Mus musculus Dmpk – Myotonin-protein kinase

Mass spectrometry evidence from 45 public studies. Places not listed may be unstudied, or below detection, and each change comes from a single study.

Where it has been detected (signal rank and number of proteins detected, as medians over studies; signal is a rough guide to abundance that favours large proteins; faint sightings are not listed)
- intestinal smooth muscle — #570 of 960 (1 study)
- aortic root — #910 of 2400 (1 study)
- thoracic aorta — #1900 of 7900 (1 study)
- small intestine — #2100 of 6900 (1 study)
- muscle stem cells — #2200 of 6900 (1 study)
- aorta — #1900 of 4600 (2 studies, 820 to 2900)
- stomach — #2600 of 7700 (3 studies, 2200 to 2800)
- heart left ventricle — #2200 of 5000 (3 studies, 1900 to 2800)
- superior mesenteric artery — #1600 of 2400 (1 study)
- colon — #3100 of 8800 (3 studies, 2500 to 6000)
- soleus muscle — #2400 of 4200 (1 study)
- heart — #2600 of 4800 (13 studies, middle half 2100 to 3500)
- large intestine — #3200 of 7300 (1 study)
- primary myoblasts — #3000 of 6000 (1 study)
- diaphragm — #3200 of 6100 (1 study)
- left ventricle — #2900 of 5100 (2 studies, 2500 to 3300)
- intestine — #3800 of 8000 (1 study)
- epididymal white adipose tissue — #3500 of 6700 (2 studies, 3000 to 4000)
- left atrium — #3300 of 5500 (1 study)
- right ventricle — #3100 of 4900 (3 studies, 3000 to 3400)
- MH22a cells — #3800 of 6300 (1 study)
- right atrium — #3600 of 5500 (1 study)
- skeletal muscle — #3900 of 6500 (3 studies, 1200 to 4400)
- podocytes — #4400 of 7400 (1 study)
- ovary — #4700 of 7900 (1 study)
- visceral adipose tissue — #5400 of 8700 (1 study)
- subcutaneous adipose tissue — #5800 of 8700 (1 study)
- glomeruli — #6300 of 9700 (1 study)
- lung — #6600 of 9700 (1 study)

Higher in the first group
- heterozygous Chchd10 mutant knock-in vs wild type, in heart tissue of mice: 1.4× (n=4)
- ERK inhibitor (24 h) vs DMSO, in primary myoblasts isolated from mouse gastrocnemius muscle and expanded in culture: 2.2× (n=3)

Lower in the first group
- smooth muscle Srf knockout vs Cre-negative control, in whole aorta of Srf-floxed mice treated with tamoxifen: 1.7× (n=6)
- DSS colitis day 10 vs healthy, in decellularized extracellular matrix of colon from mice: 3.6× (n=5)
- wild-type Citrobacter rodentium infection vs uninfected, in intestinal epithelial cells isolated from the colon of mice: 2× (n=2)
- smooth muscle-specific LRP1 knockout vs wild type, in superior mesenteric artery of 14-week-old mice: quantified only in wild type (n=4)